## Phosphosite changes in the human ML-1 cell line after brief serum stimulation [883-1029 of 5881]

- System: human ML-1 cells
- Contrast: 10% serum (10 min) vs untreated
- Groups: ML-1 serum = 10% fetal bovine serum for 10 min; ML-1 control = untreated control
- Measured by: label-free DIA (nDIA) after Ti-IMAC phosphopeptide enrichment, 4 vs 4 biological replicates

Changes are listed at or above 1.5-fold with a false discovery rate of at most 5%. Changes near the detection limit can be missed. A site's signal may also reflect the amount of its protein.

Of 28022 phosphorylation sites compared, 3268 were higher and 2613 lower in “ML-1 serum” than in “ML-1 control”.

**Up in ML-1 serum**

| Gene | Residue | Accession | Protein | Factor | Same direction in | q |
| --- | --- | --- | --- | --- | --- | --- |
| ANLN | S339 | Q9NQW6 | Anillin | 17x | 4/4 | 2e-05 |
| GAB1 | Y259 | Q13480 | GRB2-associated-binding protein 1 | 17x | 4/4 | 0.0006 |
| OTUD7B | S104 | Q6GQQ9 | OTU domain-containing protein 7B | 17x | 4/4 | 0.03 |
| ARHGAP21 | S483 | Q5T5U3 | Rho GTPase-activating protein 21 | 17x | 4/4 | 0.005 |
| MAPK7 | Y221 | Q13164 | Mitogen-activated protein kinase 7 | 17x | 4/4 | 0.02 |
| HACD1 | S30 | B0YJ81 | Very-long-chain (3R)-3-hydroxyacyl-CoA dehydratase 1 | 17x | 4/4 | 0.0001 |
| KLHL13 | T642 | Q9P2N7 | Kelch-like protein 13 | 17x | 4/4 | 0.01 |
| TSHZ3 | T765 | Q63HK5 | Teashirt homolog 3 | 17x | 4/4 | 8e-05 |
| MPRIP | T378 | Q6WCQ1 | Myosin phosphatase Rho-interacting protein | 17x | 4/4 | 0.009 |
| SYN1 | S11 | P17600 | Synapsin-1 | 17x | 4/4 | 0.01 |
| FBXO46 | Y190 | Q6PJ61 | F-box only protein 46 | 16x | 4/4 | 0.03 |
| BNIP3L | S62 | O60238 | BCL2/adenovirus E1B 19 kDa protein-interacting protein 3-like | 16x | 4/4 | 0.02 |
| POU2F1 | S364 | P14859 | POU domain, class 2, transcription factor 1 | 16x | 4/4 | 0.02 |
| AHNAK2 | S5428 | Q8IVF2 | Protein AHNAK2 | 16x | 4/4 | 0.0003 |
| LPIN1 | T135 | Q14693 | Phosphatidate phosphatase LPIN1 | 16x | 4/4 | 0.003 |
| PPP1R10 | S247 | Q96QC0 | Serine/threonine-protein phosphatase 1 regulatory subunit 10 | 16x | 4/4 | 0.04 |
| MAPK3 | T202 | P27361 | Mitogen-activated protein kinase 3 | 16x | 4/4 | 0.01 |
| SEMA4B | T769 | Q9NPR2 | Semaphorin-4B | 16x | 4/4 | 0.04 |
| LGALSL | S25 | Q3ZCW2 | Galectin-related protein | 16x | 4/4 | 0.04 |
| EDRF1 | T632 | Q3B7T1 | Erythroid differentiation-related factor 1 | 16x | 4/4 | 0.008 |
| AFDN | T1352 | P55196 | Afadin | 16x | 4/4 | 0.05 |
| NHSL2 | T341 | Q5HYW2 | NHS-like protein 2 | 16x | 4/4 | 0.0004 |
| SIPA1L3 | S1420 | O60292 | Signal-induced proliferation-associated 1-like protein 3 | 16x | 4/4 | 0.01 |
| PRKD2 | S518 | Q9BZL6 | Serine/threonine-protein kinase D2 | 16x | 4/4 | 2e-05 |
| SET | S28 | Q01105 | Protein SET | 16x | 4/4 | 0.02 |
| BOD1L1 | S2753 | Q8NFC6 | Biorientation of chromosomes in cell division protein 1-like 1 | 16x | 4/4 | 0.05 |
| RTEL1 | S882 | Q9NZ71 | Regulator of telomere elongation helicase 1 | 16x | 4/4 | 0.004 |
| ELK1 | T417 | P19419 | ETS domain-containing protein Elk-1 | 16x | 4/4 | 5e-05 |
| PRKCI | S11 | P41743 | Protein kinase C iota type | 16x | 4/4 | 0.02 |
| BSG | S367 | P35613 | Basigin | 15x | 4/4 | 0.03 |
| MAP7D3 | S490 | Q8IWC1 | MAP7 domain-containing protein 3 | 15x | 4/4 | 4e-05 |
| KIF26B | S220 | Q2KJY2 | Kinesin-like protein KIF26B | 15x | 4/4 | 0.003 |
| MCRIP2 | S78 | Q9BUT9 | MAPK regulated corepressor interacting protein 2 | 15x | 4/4 | 0.02 |
| MARF1 | S1567 | Q9Y4F3 | Meiosis regulator and mRNA stability factor 1 | 15x | 4/4 | 0.006 |
| AFDN | T1815 | P55196 | Afadin | 15x | 4/4 | 0.02 |
| RFX7 | T564 | Q2KHR2 | DNA-binding protein RFX7 | 15x | 4/4 | 0.02 |
| SLC44A1 | S652 | Q8WWI5 | Choline transporter-like protein 1 | 15x | 4/4 | 0.005 |
| KDM2A | S832 | Q9Y2K7 | Lysine-specific demethylase 2A | 15x | 4/4 | 0.01 |
| BAZ1A | S1339 | Q9NRL2 | Bromodomain adjacent to zinc finger domain protein 1A | 15x | 4/4 | 0.004 |
| DISP2 | S125 | A7MBM2 | Protein dispatched homolog 2 | 15x | 4/4 | 0.007 |
| BRPF3 | S900 | Q9ULD4 | Bromodomain and PHD finger-containing protein 3 | 15x | 4/4 | 0.0007 |
| SNX2 | T104 | O60749 | Sorting nexin-2 | 15x | 4/4 | 0.0008 |
| SHROOM3 | T1352 | Q8TF72 | Protein Shroom3 | 15x | 4/4 | 8e-05 |
| DENND2B | S212 | P78524 | DENN domain-containing protein 2B | 15x | 4/4 | 0.002 |
| C15orf39 | T364 | Q6ZRI6 | Uncharacterized protein C15orf39 | 15x | 4/4 | 0.006 |
| TIAM1 | S311 | Q13009 | Rho guanine nucleotide exchange factor TIAM1 | 15x | 4/4 | 0.05 |
| WASHC2A | S1328 | Q641Q2 | WASH complex subunit 2A | 15x | 4/4 | 0.0003 |
| CRTC1 | Y61 | Q6UUV9 | CREB-regulated transcription coactivator 1 | 15x | 4/4 | 0.001 |
| ANXA5 | S277 | P08758 | Annexin A5 | 15x | 4/4 | 0.009 |
| FXR2 | S504 | P51116 | RNA-binding protein FXR2 | 15x | 4/4 | 0.03 |
| TRIP10 | S335 | Q15642 | Cdc42-interacting protein 4 | 15x | 4/4 | 0.0005 |
| PPP1R12A | S695 | O14974 | Protein phosphatase 1 regulatory subunit 12A | 15x | 4/4 | 2e-05 |
| NPDC1 | S319 | Q9NQX5 | Neural proliferation differentiation and control protein 1 | 14x | 4/4 | 0.001 |
| PLIN3 | S130 | O60664 | Perilipin-3 | 14x | 4/4 | 0.0001 |
| RB1CC1 | S243 | Q8TDY2 | RB1-inducible coiled-coil protein 1 | 14x | 4/4 | 0.01 |
| JAM3 | Y282 | Q9BX67 | Junctional adhesion molecule C | 14x | 4/4 | 0.04 |
| KDM2A | S787 | Q9Y2K7 | Lysine-specific demethylase 2A | 14x | 4/4 | 0.03 |
| DEAF1 | T312 | O75398 | Deformed epidermal autoregulatory factor 1 homolog | 14x | 4/4 | 0.02 |
| RIPOR2 | S585 | Q9Y4F9 | Rho family-interacting cell polarization regulator 2 | 14x | 4/4 | 0.02 |
| RAB2B | S192 | Q8WUD1 | Ras-related protein Rab-2B | 14x | 4/4 | 0.02 |
| MAF1 | T64 | Q9H063 | Repressor of RNA polymerase III transcription MAF1 homolog | 14x | 4/4 | 0.01 |
| PRKAB1 | S96 | Q9Y478 | 5'-AMP-activated protein kinase subunit beta-1 | 14x | 4/4 | 0.02 |
| KHDRBS1 | T84 | Q07666 | KH domain-containing, RNA-binding, signal transduction-associated protein 1 | 14x | 4/4 | 0.0002 |
| MRTFA | S295 | Q969V6 | Myocardin-related transcription factor A | 14x | 4/4 | 0.01 |
| TOR1AIP1 | T294 | Q5JTV8 | Torsin-1A-interacting protein 1 | 14x | 4/4 | 0.003 |
| ZDHHC8 | T459 | Q9ULC8 | Palmitoyltransferase ZDHHC8 | 14x | 4/4 | 0.007 |
| ARFIP2 | T188 | P53365 | Arfaptin-2 | 14x | 4/4 | 0.002 |
| GATA3 | S115 | P23771 | Trans-acting T-cell-specific transcription factor GATA-3 | 14x | 4/4 | 2e-05 |
| RICTOR | S1284 | Q6R327 | Rapamycin-insensitive companion of mTOR | 14x | 4/4 | 8e-05 |
| KAT7 | S50 | O95251 | Histone acetyltransferase KAT7 | 14x | 4/4 | 0.005 |
| CALD1 | S134 | Q05682 | Caldesmon | 14x | 4/4 | 0.04 |
| PARD3 | S717 | Q8TEW0 | Partitioning defective 3 homolog | 14x | 4/4 | 0.008 |
| CFAP97 | Y487 | Q9P2B7 | Cilia- and flagella-associated protein 97 | 14x | 4/4 | 0.02 |
| DIAPH1 | S1254 | O60610 | Protein diaphanous homolog 1 | 14x | 4/4 | 8e-05 |

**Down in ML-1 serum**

| Gene | Site | Accession | Description | Factor | Same direction in | q |
| --- | --- | --- | --- | --- | --- | --- |
| ARHGAP42 | S753 | A6NI28 | Rho GTPase-activating protein 42 | 15x | 4/4 | 0.004 |
| LRRFIP1 | S120 | Q32MZ4 | Leucine-rich repeat flightless-interacting protein 1 | 15x | 4/4 | 4e-05 |
| RAI1 | S1122 | Q7Z5J4 | Retinoic acid-induced protein 1 | 15x | 4/4 | 0.001 |
| PNRC1 | S123 | Q12796 | Proline-rich nuclear receptor coactivator 1 | 15x | 4/4 | 0.03 |
| MACF1 | Y2003 | Q9UPN3 | Microtubule-actin cross-linking factor 1, isoforms 1/2/3/4/5 | 15x | 4/4 | 0.0006 |
| BCL9 | S1044 | O00512 | B-cell CLL/lymphoma 9 protein | 14x | 4/4 | 0.02 |
| FAM171A1 | S460 | Q5VUB5 | Protein FAM171A1 | 14x | 4/4 | 0.0002 |
| ARHGAP29 | S1110 | Q52LW3 | Rho GTPase-activating protein 29 | 14x | 4/4 | 0.001 |
| JCAD | S1010 | Q9P266 | Junctional cadherin 5-associated protein | 14x | 4/4 | 7e-05 |
| CSNK1G1 | S29 | Q9HCP0 | Casein kinase I isoform gamma-1 | 14x | 4/4 | 5e-06 |
| DVL3 | S700 | Q92997 | Segment polarity protein dishevelled homolog DVL-3 | 14x | 4/4 | 0.008 |
| MAP1B | S2072 | P46821 | Microtubule-associated protein 1B | 14x | 4/4 | 0.01 |
| SETD5 | S1260 | Q9C0A6 | Histone-lysine N-methyltransferase SETD5 | 14x | 4/4 | 0.03 |
| PLK4 | S665 | O00444 | Serine/threonine-protein kinase PLK4 | 14x | 4/4 | 0.03 |
| SPECC1 | T140 | Q5M775 | Cytospin-B | 14x | 4/4 | 0.002 |
| KMT2E | S854 | Q8IZD2 | Inactive histone-lysine N-methyltransferase 2E | 14x | 4/4 | 0.01 |
| MAP7D1 | S254 | Q3KQU3 | MAP7 domain-containing protein 1 | 14x | 4/4 | 0.002 |
| ADSL | S112 | P30566 | Adenylosuccinate lyase | 14x | 4/4 | 0.03 |
| AHNAK2 | S4481 | Q8IVF2 | Protein AHNAK2 | 14x | 4/4 | 0.003 |
| STAT1 | S640 | P42224 | Signal transducer and activator of transcription 1-alpha/beta | 14x | 4/4 | 0.04 |
| RPLP2 | S16 | P05387 | Large ribosomal subunit protein P2 | 14x | 4/4 | 0.008 |
| TMEM230 | S23 | Q96A57 | Transmembrane protein 230 | 14x | 4/4 | 0.04 |
| HDAC7 | S482 | Q8WUI4 | Histone deacetylase 7 | 14x | 4/4 | 0.002 |
| PRKDC | S3290 | P78527 | DNA-dependent protein kinase catalytic subunit | 14x | 4/4 | 0.0008 |
| CCP110 | S366 | O43303 | Centriolar coiled-coil protein of 110 kDa | 14x | 4/4 | 0.0008 |
| KIDINS220 | S1365 | Q9ULH0 | Kinase D-interacting substrate of 220 kDa | 14x | 4/4 | 0.03 |
| ZEB2 | S705 | O60315 | Zinc finger E-box-binding homeobox 2 | 14x | 4/4 | 0.01 |
| TBC1D16 | S122 | Q8TBP0 | TBC1 domain family member 16 | 14x | 4/4 | 0.008 |
| ORC1 | S273 | Q13415 | Origin recognition complex subunit 1 | 14x | 4/4 | 0.04 |
| ARAF | S458 | P10398 | Serine/threonine-protein kinase A-Raf | 14x | 4/4 | 0.002 |
| STOM | S244 | P27105 | Stomatin | 14x | 4/4 | 0.006 |
| FAM219A | S47 | Q8IW50 | Protein FAM219A | 13x | 4/4 | 0.0004 |
| KRT8 | Y437 | P05787 | Keratin, type II cytoskeletal 8 | 13x | 4/4 | 5e-06 |
| IMMT | T587 | Q16891 | MICOS complex subunit MIC60 | 13x | 4/4 | 0.03 |
| DCP1A | S367 | Q9NPI6 | mRNA-decapping enzyme 1A | 13x | 4/4 | 0.02 |
| FLNB | S2298 | O75369 | Filamin-B | 13x | 4/4 | 0.003 |
| RSF1 | T628 | Q96T23 | Remodeling and spacing factor 1 | 13x | 4/4 | 0.04 |
| MYOF | S340 | Q9NZM1 | Myoferlin | 13x | 4/4 | 0.009 |
| SIRT2 | S366 | Q8IXJ6 | NAD-dependent protein deacetylase sirtuin-2 | 13x | 4/4 | 0.0004 |
| SIPA1 | S67 | Q96FS4 | Signal-induced proliferation-associated protein 1 | 13x | 4/4 | 8e-05 |
| LUZP1 | S639 | Q86V48 | Leucine zipper protein 1 | 13x | 4/4 | 0.04 |
| PRKDC | S3018 | P78527 | DNA-dependent protein kinase catalytic subunit | 13x | 4/4 | 0.004 |
| SIPA1L3 | S146 | O60292 | Signal-induced proliferation-associated 1-like protein 3 | 13x | 4/4 | 0.005 |
| CREBZF | T18 | Q9NS37 | CREB/ATF bZIP transcription factor | 13x | 4/4 | 0.0005 |
| GAB2 | Y476 | Q9UQC2 | GRB2-associated-binding protein 2 | 13x | 4/4 | 0.05 |
| FAM171B | T585 | Q6P995 | Protein FAM171B | 13x | 4/4 | 0.04 |
| ZNF629 | S52 | Q9UEG4 | Zinc finger protein 629 | 13x | 4/4 | 0.02 |
| TACC1 | S591 | O75410 | Transforming acidic coiled-coil-containing protein 1 | 13x | 4/4 | 0.005 |
| MAP3K12 | S11 | Q12852 | Mitogen-activated protein kinase kinase kinase 12 | 13x | 4/4 | 0.003 |
| MAP7D3 | S832 | Q8IWC1 | MAP7 domain-containing protein 3 | 13x | 4/4 | 0.004 |
| MAP3K4 | T1494 | Q9Y6R4 | Mitogen-activated protein kinase kinase kinase 4 | 13x | 4/4 | 0.02 |
| ARHGAP5 | S1176 | Q13017 | Rho GTPase-activating protein 5 | 13x | 4/4 | 0.04 |
| PALM | S171 | O75781 | Paralemmin-1 | 13x | 4/4 | 0.01 |
| IRF2BP2 | T197 | Q7Z5L9 | Interferon regulatory factor 2-binding protein 2 | 13x | 4/4 | 0.03 |
| STXBP5 | S902 | Q5T5C0 | Syntaxin-binding protein 5 | 13x | 4/4 | 0.01 |
| LSR | S530 | Q86X29 | Lipolysis-stimulated lipoprotein receptor | 12x | 4/4 | 0.01 |
| PHF3 | T1034 | Q92576 | PHD finger protein 3 | 12x | 4/4 | 0.02 |
| LARP1 | S868 | Q6PKG0 | La-related protein 1 | 12x | 4/4 | 6e-05 |
| RHPN1 | S24 | Q8TCX5 | Rhophilin-1 | 12x | 4/4 | 0.04 |
| SLK | T785 | Q9H2G2 | STE20-like serine/threonine-protein kinase | 12x | 4/4 | 0.03 |
| GAB1 | S402 | Q13480 | GRB2-associated-binding protein 1 | 12x | 4/4 | 0.0005 |
| LUZP1 | T249 | Q86V48 | Leucine zipper protein 1 | 12x | 4/4 | 0.002 |
| ABCC4 | S665 | O15439 | ATP-binding cassette sub-family C member 4 | 12x | 4/4 | 0.0008 |
| PARD3B | S366 | Q8TEW8 | Partitioning defective 3 homolog B | 12x | 4/4 | 0.03 |
| MARCHF7 | S32 | Q9H992 | E3 ubiquitin-protein ligase MARCHF7 | 12x | 4/4 | 0.007 |
| CCT2 | S3 | P78371 | T-complex protein 1 subunit beta | 12x | 4/4 | 0.05 |
| SPTAN1 | S1031 | Q13813 | Spectrin alpha chain, non-erythrocytic 1 | 12x | 4/4 | 5e-06 |
| PPFIBP1 | S460 | Q86W92 | Liprin-beta-1 | 12x | 4/4 | 0.04 |
| PRRC2C | S785 | Q9Y520 | Protein PRRC2C | 12x | 4/4 | 0.005 |
| ALPP | S114 | P05187 | Alkaline phosphatase, placental type | 12x | 4/4 | 3e-05 |
| RITA1 | T89 | Q96K30 | RBPJ-interacting and tubulin-associated protein 1 | 12x | 4/4 | 0.01 |
| RBM22 | S142 | Q9NW64 | Pre-mRNA-splicing factor RBM22 | 12x | 4/4 | 0.02 |
| PTPN3 | S372 | P26045 | Tyrosine-protein phosphatase non-receptor type 3 | 12x | 4/4 | 0.007 |